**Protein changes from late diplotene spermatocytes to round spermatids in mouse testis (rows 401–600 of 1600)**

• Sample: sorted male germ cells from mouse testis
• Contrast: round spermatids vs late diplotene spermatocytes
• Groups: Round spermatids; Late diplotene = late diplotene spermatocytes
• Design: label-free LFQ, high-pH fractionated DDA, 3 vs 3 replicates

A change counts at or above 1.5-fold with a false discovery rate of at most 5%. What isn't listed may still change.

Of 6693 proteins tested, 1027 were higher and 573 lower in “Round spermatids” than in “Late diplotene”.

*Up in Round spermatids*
{"gene name": "Dmc1", "protein": "Meiotic recombination protein DMC1/LIM15 homolog", "fold": "5.6×", "consistent replicates": "3/3"}
{"gene name": "Actn1", "protein": "Alpha-actinin-1", "fold": "5.6×", "consistent replicates": "3/3"}
{"gene name": "Gas2l1", "protein": "GAS2-like protein 1", "fold": "5.4×", "consistent replicates": "3/3"}
{"gene name": "Hsd3b6/Hsd3b3", "protein": "3 beta-hydroxysteroid dehydrogenase/Delta 5-->4-isomerase type 6", "fold": "5.4×", "consistent replicates": "3/3"}
{"gene name": "Camsap3", "protein": "Calmodulin-regulated spectrin-associated protein 3", "fold": "5.3×", "consistent replicates": "2/2"}
{"gene name": "Wdr3", "protein": "WD repeat-containing protein 3", "fold": "5.3×", "consistent replicates": "3/3"}
{"gene name": "Smoc1", "protein": "SPARC-related modular calcium-binding protein 1", "fold": "5.2×", "consistent replicates": "3/3"}
{"gene name": "Dicer1", "protein": "Endoribonuclease Dicer", "fold": "5.2×", "consistent replicates": "3/3"}
{"gene name": "Poli", "protein": "DNA polymerase iota", "fold": "5.2×", "consistent replicates": "3/3"}
{"gene name": "Rock1", "protein": "Rho-associated protein kinase 1", "fold": "5.2×", "consistent replicates": "3/3"}
{"gene name": "Cabyr", "protein": "Calcium-binding tyrosine phosphorylation-regulated protein", "fold": "5.1×", "consistent replicates": "3/3"}
{"gene name": "Pan3", "protein": "PAN2-PAN3 deadenylation complex subunit Pan3", "fold": "5.1×", "consistent replicates": "3/3"}
{"gene name": "Suclg2", "protein": "Succinate--CoA ligase [GDP-forming] subunit beta, mitochondrial", "fold": "5.1×", "consistent replicates": "3/3"}
{"gene name": "Cep112", "protein": "Centrosomal protein of 112 kDa", "fold": "5.1×", "consistent replicates": "3/3"}
{"gene name": "Mcam", "protein": "Cell surface glycoprotein MUC18", "fold": "5.1×", "consistent replicates": "3/3"}
{"gene name": "Nlrp4c", "protein": "NACHT, LRR and PYD domains-containing protein 4C", "fold": "5×", "consistent replicates": "3/3"}
{"gene name": "Nrm", "protein": "Nurim", "fold": "5×", "consistent replicates": "3/3"}
{"gene name": "Aldh1b1", "protein": "Aldehyde dehydrogenase X, mitochondrial", "fold": "4.9×", "consistent replicates": "3/3"}
{"gene name": "Ace", "protein": "Angiotensin-converting enzyme", "fold": "4.9×", "consistent replicates": "3/3"}
{"gene name": "Ccin", "protein": "Calicin", "fold": "4.9×", "consistent replicates": "3/3"}
{"gene name": "Snx12", "protein": "Sorting nexin-12", "fold": "4.8×", "consistent replicates": "3/3"}
{"gene name": "Capn7", "protein": "Calpain-7", "fold": "4.8×", "consistent replicates": "3/3"}
{"gene name": "Rcn1", "protein": "Reticulocalbin-1", "fold": "4.8×", "consistent replicates": "3/3"}
{"gene name": "Ehmt2", "protein": "Histone-lysine N-methyltransferase EHMT2", "fold": "4.6×", "consistent replicates": "3/3"}
{"gene name": "Carmil1", "protein": "F-actin-uncapping protein LRRC16A", "fold": "4.6×", "consistent replicates": "3/3"}
{"gene name": "Tekt4", "protein": "Tektin-4", "fold": "4.6×", "consistent replicates": "3/3"}
{"gene name": "Plcb3", "protein": "1-phosphatidylinositol 4,5-bisphosphate phosphodiesterase beta-3", "fold": "4.5×", "consistent replicates": "3/3"}
{"gene name": "Adi1", "protein": "Acireductone dioxygenase", "fold": "4.5×", "consistent replicates": "3/3"}
{"gene name": "Lasp1", "protein": "LIM and SH3 domain protein 1", "fold": "4.5×", "consistent replicates": "3/3"}
{"gene name": "Tpd52", "protein": "Tumor protein D52", "fold": "4.5×", "consistent replicates": "3/3"}
{"gene name": "Pdk3", "protein": "[Pyruvate dehydrogenase (acetyl-transferring)] kinase isozyme 3, mitochondrial", "fold": "4.5×", "consistent replicates": "3/3"}
{"gene name": "Map7d2", "protein": "MAP7 domain-containing protein 2", "fold": "4.5×", "consistent replicates": "3/3"}
{"gene name": "Il4i1", "protein": "L-amino-acid oxidase", "fold": "4.5×", "consistent replicates": "3/3"}
{"gene name": "Abi1", "protein": "Abl interactor 1", "fold": "4.4×", "consistent replicates": "3/3"}
{"gene name": "Itsn2", "protein": "Intersectin-2", "fold": "4.4×", "consistent replicates": "3/3"}
{"gene name": "Als2", "protein": "Alsin", "fold": "4.4×", "consistent replicates": "3/3"}
{"gene name": "Penk", "protein": "Proenkephalin-A", "fold": "4.4×", "consistent replicates": "3/3"}
{"gene name": "Znfx1", "protein": "NFX1-type zinc finger-containing protein 1", "fold": "4.4×", "consistent replicates": "3/3"}
{"gene name": "Lamp2", "protein": "Lysosome-associated membrane glycoprotein 2", "fold": "4.4×", "consistent replicates": "3/3"}
{"gene name": "Prim2", "protein": "DNA primase large subunit", "fold": "4.4×", "consistent replicates": "3/3"}
{"gene name": "Ckb", "protein": "Creatine kinase B-type", "fold": "4.4×", "consistent replicates": "3/3"}
{"gene name": "Ccdc186", "protein": "Coiled-coil domain-containing protein 186", "fold": "4.3×", "consistent replicates": "3/3"}
{"gene name": "Wdr91", "protein": "WD repeat-containing protein 91", "fold": "4.3×", "consistent replicates": "3/3"}
{"gene name": "Bgn", "protein": "Biglycan", "fold": "4.3×", "consistent replicates": "3/3"}
{"gene name": "Fads2", "protein": "Acyl-CoA 6-desaturase", "fold": "4.3×", "consistent replicates": "3/3"}
{"gene name": "Tsc22d3", "protein": "TSC22 domain family protein 3", "fold": "4.3×", "consistent replicates": "3/3"}
{"gene name": "Bcat2", "protein": "Branched-chain-amino-acid aminotransferase, mitochondrial", "fold": "4.3×", "consistent replicates": "3/3"}
{"gene name": "Oga", "protein": "Protein O-GlcNAcase", "fold": "4.3×", "consistent replicates": "3/3"}
{"gene name": "Mdm1", "protein": "Nuclear protein MDM1", "fold": "4.2×", "consistent replicates": "3/3"}
{"gene name": "Nid2", "protein": "Nidogen-2", "fold": "4.2×", "consistent replicates": "3/3"}
{"gene name": "Glipr1l1", "protein": "GLIPR1-like protein 1", "fold": "4.2×", "consistent replicates": "3/3"}
{"gene name": "Dennd4b", "protein": "DENN domain-containing protein 4B", "fold": "4.2×", "consistent replicates": "3/3"}
{"gene name": "Ccdc60", "protein": "Coiled-coil domain-containing protein 60", "fold": "4.1×", "consistent replicates": "3/3"}
{"gene name": "Atp2b1", "protein": "Plasma membrane calcium-transporting ATPase 1", "fold": "4.1×", "consistent replicates": "3/3"}
{"gene name": "Hs2st1", "protein": "Heparan sulfate 2-O-sulfotransferase 1", "fold": "4.1×", "consistent replicates": "3/3"}
{"gene name": "Rsph9", "protein": "Radial spoke head protein 9 homolog", "fold": "4.1×", "consistent replicates": "3/3"}
{"gene name": "Wee1", "protein": "Wee1-like protein kinase", "fold": "4.1×", "consistent replicates": "3/3"}
{"gene name": "Syce3", "protein": "Synaptonemal complex central element protein 3", "fold": "4.1×", "consistent replicates": "3/3"}
{"gene name": "Cops9", "protein": "COP9 signalosome complex subunit 9", "fold": "4.1×", "consistent replicates": "3/3"}
{"gene name": "Rad54b", "protein": "DNA repair and recombination protein RAD54B", "fold": "4.1×", "consistent replicates": "3/3"}
{"gene name": "Rpl37a", "protein": "Large ribosomal subunit protein eL43", "fold": "4.1×", "consistent replicates": "3/3"}
{"gene name": "Ecm1", "protein": "Extracellular matrix protein 1", "fold": "4.1×", "consistent replicates": "3/3"}
{"gene name": "Mtmr12", "protein": "Myotubularin-related protein 12", "fold": "4.1×", "consistent replicates": "3/3"}
{"gene name": "Ank2", "protein": "Ankyrin-2", "fold": "4×", "consistent replicates": "3/3"}
{"gene name": "Acr", "protein": "Acrosin", "fold": "4×", "consistent replicates": "3/3"}
{"gene name": "Wiz", "protein": "Protein Wiz", "fold": "4×", "consistent replicates": "3/3"}
{"gene name": "Ovca2", "protein": "Esterase OVCA2", "fold": "4×", "consistent replicates": "3/3"}
{"gene name": "R3hcc1", "protein": "R3H and coiled-coil domain-containing protein 1", "fold": "4×", "consistent replicates": "3/3"}
{"gene name": "Mapk14", "protein": "Mitogen-activated protein kinase 14", "fold": "4×", "consistent replicates": "3/3"}
{"gene name": "Map3k7", "protein": "Mitogen-activated protein kinase kinase kinase 7", "fold": "4×", "consistent replicates": "3/3"}
{"gene name": "Slc22a21/Slc22a5", "protein": "Solute carrier family 22 member 21", "fold": "4×", "consistent replicates": "3/3"}
{"gene name": "Aldh1a1", "protein": "Aldehyde dehydrogenase 1A1", "fold": "4×", "consistent replicates": "3/3"}
{"gene name": "Lrrc42", "protein": "Leucine-rich repeat-containing protein 42", "fold": "3.9×", "consistent replicates": "3/3"}
{"gene name": "Fkbp10", "protein": "Peptidyl-prolyl cis-trans isomerase FKBP10", "fold": "3.9×", "consistent replicates": "2/2"}
{"gene name": "Nucks1", "protein": "Nuclear ubiquitous casein and cyclin-dependent kinase substrate 1", "fold": "3.9×", "consistent replicates": "3/3"}
{"gene name": "Tbc1d25", "protein": "TBC1 domain family member 25", "fold": "3.9×", "consistent replicates": "3/3"}
{"gene name": "Ptrh1", "protein": "Probable peptidyl-tRNA hydrolase", "fold": "3.9×", "consistent replicates": "2/2"}
{"gene name": "Aldh2", "protein": "Aldehyde dehydrogenase, mitochondrial", "fold": "3.9×", "consistent replicates": "3/3"}
{"gene name": "Hmgcs2", "protein": "Hydroxymethylglutaryl-CoA synthase, mitochondrial", "fold": "3.9×", "consistent replicates": "3/3"}
{"gene name": "Fermt2", "protein": "Fermitin family homolog 2", "fold": "3.8×", "consistent replicates": "3/3"}
{"gene name": "Xlr3a", "protein": "X-linked lymphocyte-regulated protein 3A", "fold": "3.8×", "consistent replicates": "3/3"}
{"gene name": "Radx", "protein": "RPA-related protein RADX", "fold": "3.8×", "consistent replicates": "3/3"}
{"gene name": "Ctsb", "protein": "Cathepsin B", "fold": "3.8×", "consistent replicates": "3/3"}
{"gene name": "Cecr2", "protein": "Chromatin remodeling regulator CECR2", "fold": "3.8×", "consistent replicates": "3/3"}
{"gene name": "Pacrg", "protein": "Parkin coregulated gene protein homolog", "fold": "3.7×", "consistent replicates": "3/3"}
{"gene name": "Sgf29", "protein": "SAGA-associated factor 29", "fold": "3.7×", "consistent replicates": "3/3"}
{"gene name": "Gpd1l", "protein": "Glycerol-3-phosphate dehydrogenase 1-like protein", "fold": "3.7×", "consistent replicates": "3/3"}
{"gene name": "Sfxn3", "protein": "Sideroflexin-3", "fold": "3.7×", "consistent replicates": "3/3"}
{"gene name": "Cep68", "protein": "Centrosomal protein of 68 kDa", "fold": "3.7×", "consistent replicates": "3/3"}
{"gene name": "Myh14", "protein": "Myosin-14", "fold": "3.7×", "consistent replicates": "3/3"}
{"gene name": "Anxa5", "protein": "Annexin A5", "fold": "3.7×", "consistent replicates": "3/3"}
{"gene name": "Fem1aa/Fem1al", "protein": "Protein fem-1 homolog A-A", "fold": "3.7×", "consistent replicates": "3/3"}
{"gene name": "Znf768", "protein": "Zinc finger protein 768", "fold": "3.7×", "consistent replicates": "3/3"}
{"gene name": "Map3k4", "protein": "Mitogen-activated protein kinase kinase kinase 4", "fold": "3.7×", "consistent replicates": "3/3"}
{"gene name": "Mtdh", "protein": "Protein LYRIC", "fold": "3.7×", "consistent replicates": "3/3"}
{"gene name": "Bard1", "protein": "BRCA1-associated RING domain protein 1", "fold": "3.6×", "consistent replicates": "3/3"}
{"gene name": "Lin7c", "protein": "Protein lin-7 homolog C", "fold": "3.6×", "consistent replicates": "3/3"}
{"gene name": "Fmnl3", "protein": "Formin-like protein 3", "fold": "3.6×", "consistent replicates": "3/3"}
{"gene name": "Cfap206", "protein": "Cilia- and flagella-associated protein 206", "fold": "3.6×", "consistent replicates": "3/3"}
{"gene name": "Rsu1", "protein": "Ras suppressor protein 1", "fold": "3.6×", "consistent replicates": "3/3"}

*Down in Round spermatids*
{"symbol": "Sass6", "protein": "Spindle assembly abnormal protein 6 homolog", "fold": "2.4×", "consistent replicates": "3/3"}
{"symbol": "Mapk11", "protein": "Mitogen-activated protein kinase 11", "fold": "2.4×", "consistent replicates": "2/2"}
{"symbol": "Ramac", "protein": "RNA guanine-N7 methyltransferase activating subunit", "fold": "2.4×", "consistent replicates": "3/3"}
{"symbol": "Ing4", "protein": "Inhibitor of growth protein 4", "fold": "2.3×", "consistent replicates": "3/3"}
{"symbol": "Gng10", "protein": "Guanine nucleotide-binding protein G(I)/G(S)/G(O) subunit gamma-10", "fold": "2.3×", "consistent replicates": "3/3"}
{"symbol": "Cdan1", "protein": "Codanin-1", "fold": "2.3×", "consistent replicates": "3/3"}
{"symbol": "Sesn3", "protein": "Sestrin-3", "fold": "2.3×", "consistent replicates": "3/3"}
{"symbol": "Pdzd9", "protein": "PDZ domain-containing protein 9", "fold": "2.3×", "consistent replicates": "3/3"}
{"symbol": "Kri1", "protein": "Protein KRI1 homolog", "fold": "2.3×", "consistent replicates": "3/3"}
{"symbol": "Abr", "protein": "Active breakpoint cluster region-related protein", "fold": "2.3×", "consistent replicates": "3/3"}
{"symbol": "Baz1a", "protein": "Bromodomain adjacent to zinc finger domain protein 1A", "fold": "2.3×", "consistent replicates": "3/3"}
{"symbol": "Ube2j2", "protein": "Ubiquitin-conjugating enzyme E2 J2", "fold": "2.3×", "consistent replicates": "3/3"}
{"symbol": "Ankrd46", "protein": "Ankyrin repeat domain-containing protein 46", "fold": "2.3×", "consistent replicates": "3/3"}
{"symbol": "Cep70", "protein": "Centrosomal protein of 70 kDa", "fold": "2.3×", "consistent replicates": "3/3"}
{"symbol": "Qrsl1", "protein": "Glutamyl-tRNA(Gln) amidotransferase subunit A, mitochondrial", "fold": "2.3×", "consistent replicates": "3/3"}
{"symbol": "Bub1b", "protein": "Mitotic checkpoint serine/threonine-protein kinase BUB1 beta", "fold": "2.3×", "consistent replicates": "3/3"}
{"symbol": "Lin52", "protein": "Protein lin-52 homolog", "fold": "2.3×", "consistent replicates": "3/3"}
{"symbol": "Gatc", "protein": "Glutamyl-tRNA(Gln) amidotransferase subunit C, mitochondrial", "fold": "2.3×", "consistent replicates": "3/3"}
{"symbol": "Dmac1", "protein": "Distal membrane-arm assembly complex protein 1", "fold": "2.3×", "consistent replicates": "3/3"}
{"symbol": "Mterf1a/Mterf1b", "protein": "Transcription termination factor 1a, mitochondrial", "fold": "2.3×", "consistent replicates": "3/3"}
{"symbol": "Antkmt", "protein": "Adenine nucleotide translocase lysine N-methyltransferase", "fold": "2.3×", "consistent replicates": "3/3"}
{"symbol": "Asap2", "protein": "Arf-GAP with SH3 domain, ANK repeat and PH domain-containing protein 2", "fold": "2.3×", "consistent replicates": "3/3"}
{"symbol": "Zwint", "protein": "Outer kinetochore KNL1 complex subunit ZWINT", "fold": "2.3×", "consistent replicates": "3/3"}
{"symbol": "Cpap", "protein": "Centrosomal P4.1-associated protein", "fold": "2.2×", "consistent replicates": "3/3"}
{"symbol": "Mynn", "protein": "Myoneurin", "fold": "2.2×", "consistent replicates": "3/3"}
{"symbol": "Cdk1", "protein": "Cyclin-dependent kinase 1", "fold": "2.2×", "consistent replicates": "3/3"}
{"symbol": "Prdm10", "protein": "PR domain zinc finger protein 10", "fold": "2.2×", "consistent replicates": "2/2"}
{"symbol": "Cdc42ep4", "protein": "Cdc42 effector protein 4", "fold": "2.2×", "consistent replicates": "3/3"}
{"symbol": "Mark1", "protein": "Serine/threonine-protein kinase MARK1", "fold": "2.2×", "consistent replicates": "3/3"}
{"symbol": "Mreg", "protein": "Melanoregulin", "fold": "2.2×", "consistent replicates": "3/3"}
{"symbol": "Ddrgk1", "protein": "DDRGK domain-containing protein 1", "fold": "2.2×", "consistent replicates": "3/3"}
{"symbol": "Tomm22", "protein": "Mitochondrial import receptor subunit TOM22 homolog", "fold": "2.2×", "consistent replicates": "3/3"}
{"symbol": "Mthfs", "protein": "5-formyltetrahydrofolate cyclo-ligase", "fold": "2.2×", "consistent replicates": "2/2"}
{"symbol": "Tex9", "protein": "Testis-expressed protein 9", "fold": "2.2×", "consistent replicates": "3/3"}
{"symbol": "Mtfr2", "protein": "Mitochondrial fission regulator 2", "fold": "2.2×", "consistent replicates": "3/3"}
{"symbol": "Uqcc3", "protein": "Ubiquinol-cytochrome-c reductase complex assembly factor 3", "fold": "2.2×", "consistent replicates": "3/3"}
{"symbol": "Actr6", "protein": "Actin-related protein 6", "fold": "2.2×", "consistent replicates": "3/3"}
{"symbol": "Spef1", "protein": "Sperm flagellar protein 1", "fold": "2.2×", "consistent replicates": "3/3"}
{"symbol": "Ska3", "protein": "SKA complex subunit 3", "fold": "2.2×", "consistent replicates": "3/3"}
{"symbol": "Cenpc", "protein": "Centromere protein C", "fold": "2.2×", "consistent replicates": "3/3"}
{"symbol": "Senp2", "protein": "Sentrin-specific protease 2", "fold": "2.2×", "consistent replicates": "3/3"}
{"symbol": "Gramd1b", "protein": "Protein Aster-B", "fold": "2.1×", "consistent replicates": "3/3"}
{"symbol": "Rfx4", "protein": "Transcription factor RFX4", "fold": "2.1×", "consistent replicates": "3/3"}
{"symbol": "Prr11", "protein": "Proline-rich protein 11", "fold": "2.1×", "consistent replicates": "3/3"}
{"symbol": "Vamp2", "protein": "Vesicle-associated membrane protein 2", "fold": "2.1×", "consistent replicates": "3/3"}
{"symbol": "Rplp1", "protein": "Large ribosomal subunit protein P1", "fold": "2.1×", "consistent replicates": "3/3"}
{"symbol": "Topaz1", "protein": "Protein TOPAZ1", "fold": "2.1×", "consistent replicates": "3/3"}
{"symbol": "Mms22l", "protein": "Protein MMS22-like", "fold": "2.1×", "consistent replicates": "3/3"}
{"symbol": "Golga7", "protein": "Golgin subfamily A member 7", "fold": "2.1×", "consistent replicates": "2/2"}
{"symbol": "Gramd1c", "protein": "Protein Aster-C", "fold": "2.1×", "consistent replicates": "3/3"}
{"symbol": "Pnma5", "protein": "Paraneoplastic antigen-like protein 5", "fold": "2.1×", "consistent replicates": "3/3"}
{"symbol": "Foxm1", "protein": "Forkhead box protein M1", "fold": "2.1×", "consistent replicates": "3/3"}
{"symbol": "Chuk", "protein": "Inhibitor of nuclear factor kappa-B kinase subunit alpha", "fold": "2.1×", "consistent replicates": "3/3"}
{"symbol": "Ttf1", "protein": "Transcription termination factor 1", "fold": "2.1×", "consistent replicates": "3/3"}
{"symbol": "Paqr3", "protein": "Progestin and adipoQ receptor family member 3", "fold": "2.1×", "consistent replicates": "3/3"}
{"symbol": "Lias", "protein": "Lipoyl synthase, mitochondrial", "fold": "2.1×", "consistent replicates": "3/3"}
{"symbol": "Slbp", "protein": "Histone RNA hairpin-binding protein", "fold": "2.1×", "consistent replicates": "3/3"}
{"symbol": "Ift70a2", "protein": "Intraflagellar transport protein 70A2", "fold": "2.1×", "consistent replicates": "3/3"}
{"symbol": "Pole3", "protein": "DNA polymerase epsilon subunit 3", "fold": "2.1×", "consistent replicates": "3/3"}
{"symbol": "Tacc3", "protein": "Transforming acidic coiled-coil-containing protein 3", "fold": "2.1×", "consistent replicates": "3/3"}
{"symbol": "Kcnmb4", "protein": "Calcium-activated potassium channel subunit beta-4", "fold": "2.1×", "consistent replicates": "3/3"}
{"symbol": "Kmt2d", "protein": "Histone-lysine N-methyltransferase 2D", "fold": "2.1×", "consistent replicates": "3/3"}
{"symbol": "Efhd1", "protein": "EF-hand domain-containing protein D1", "fold": "2.1×", "consistent replicates": "3/3"}
{"symbol": "Herpud1", "protein": "Homocysteine-responsive endoplasmic reticulum-resident ubiquitin-like domain member 1 protein", "fold": "2.1×", "consistent replicates": "3/3"}
{"symbol": "Nsl1", "protein": "Kinetochore-associated protein NSL1 homolog", "fold": "2.1×", "consistent replicates": "3/3"}
{"symbol": "Rsc1a1", "protein": "Regulatory solute carrier protein family 1 member 1", "fold": "2.1×", "consistent replicates": "3/3"}
{"symbol": "Ccdc178", "protein": "Coiled-coil domain-containing protein 178", "fold": "2.1×", "consistent replicates": "3/3"}
{"symbol": "Alg2", "protein": "Alpha-1,3/1,6-mannosyltransferase ALG2", "fold": "2.1×", "consistent replicates": "3/3"}
{"symbol": "Caps2", "protein": "Calcyphosin-2", "fold": "2.1×", "consistent replicates": "3/3"}
{"symbol": "Tk2", "protein": "Thymidine kinase 2, mitochondrial", "fold": "2.1×", "consistent replicates": "3/3"}
{"symbol": "Cspp1", "protein": "Centrosome and spindle pole associated protein 1", "fold": "2.1×", "consistent replicates": "3/3"}
{"symbol": "Ostc", "protein": "Oligosaccharyltransferase complex subunit OSTC", "fold": "2.1×", "consistent replicates": "3/3"}
{"symbol": "Atpsckmt", "protein": "ATP synthase subunit C lysine N-methyltransferase", "fold": "2×", "consistent replicates": "3/3"}
{"symbol": "Echdc1", "protein": "Ethylmalonyl-CoA decarboxylase", "fold": "2×", "consistent replicates": "3/3"}
{"symbol": "Gfm1", "protein": "Elongation factor G, mitochondrial", "fold": "2×", "consistent replicates": "3/3"}
{"symbol": "Slc25a28", "protein": "Mitoferrin-2", "fold": "2×", "consistent replicates": "3/3"}
{"symbol": "Tmem87a", "protein": "Transmembrane protein 87A", "fold": "2×", "consistent replicates": "3/3"}
{"symbol": "Cep250", "protein": "Centrosome-associated protein CEP250", "fold": "2×", "consistent replicates": "3/3"}
{"symbol": "Ect2", "protein": "Protein ECT2", "fold": "2×", "consistent replicates": "3/3"}
{"symbol": "Ptprf", "protein": "Receptor-type tyrosine-protein phosphatase F", "fold": "2×", "consistent replicates": "3/3"}
{"symbol": "Orc3", "protein": "Origin recognition complex subunit 3", "fold": "2×", "consistent replicates": "3/3"}
{"symbol": "Rab36", "protein": "Ras-related protein Rab-36", "fold": "2×", "consistent replicates": "3/3"}
{"symbol": "Majin", "protein": "Membrane-anchored junction protein", "fold": "2×", "consistent replicates": "3/3"}
{"symbol": "Top3a", "protein": "DNA topoisomerase 3-alpha", "fold": "2×", "consistent replicates": "3/3"}
{"symbol": "Ska1", "protein": "SKA complex subunit 1", "fold": "2×", "consistent replicates": "2/2"}
{"symbol": "Npc1", "protein": "NPC intracellular cholesterol transporter 1", "fold": "2×", "consistent replicates": "3/3"}
{"symbol": "Aspm", "protein": "Abnormal spindle-like microcephaly-associated protein homolog", "fold": "2×", "consistent replicates": "3/3"}
{"symbol": "B3galt4", "protein": "Beta-1,3-galactosyltransferase 4", "fold": "2×", "consistent replicates": "2/2"}
{"symbol": "Arid1b", "protein": "AT-rich interactive domain-containing protein 1B", "fold": "2×", "consistent replicates": "3/3"}
{"symbol": "Znf787", "protein": "Zinc finger protein 787", "fold": "2×", "consistent replicates": "3/3"}
{"symbol": "Kpna2", "protein": "Importin subunit alpha-1", "fold": "2×", "consistent replicates": "3/3"}
{"symbol": "Timm8a2", "protein": "Putative mitochondrial import inner membrane translocase subunit Tim8 A-B", "fold": "2×", "consistent replicates": "3/3"}
{"symbol": "Dennd5b", "protein": "DENN domain-containing protein 5B", "fold": "2×", "consistent replicates": "3/3"}
{"symbol": "Btrc", "protein": "F-box/WD repeat-containing protein 1A", "fold": "2×", "consistent replicates": "3/3"}
{"symbol": "Foxred1", "protein": "FAD-dependent oxidoreductase domain-containing protein 1", "fold": "2×", "consistent replicates": "3/3"}
{"symbol": "Nes", "protein": "Nestin", "fold": "2×", "consistent replicates": "3/3"}
{"symbol": "Hars2", "protein": "Histidine--tRNA ligase, mitochondrial", "fold": "2×", "consistent replicates": "3/3"}
{"symbol": "Sdhaf4", "protein": "Succinate dehydrogenase assembly factor 4, mitochondrial", "fold": "2×", "consistent replicates": "3/3"}
{"symbol": "Ccdc77", "protein": "Coiled-coil domain-containing protein 77", "fold": "2×", "consistent replicates": "3/3"}
{"symbol": "Nol8", "protein": "Nucleolar protein 8", "fold": "2×", "consistent replicates": "3/3"}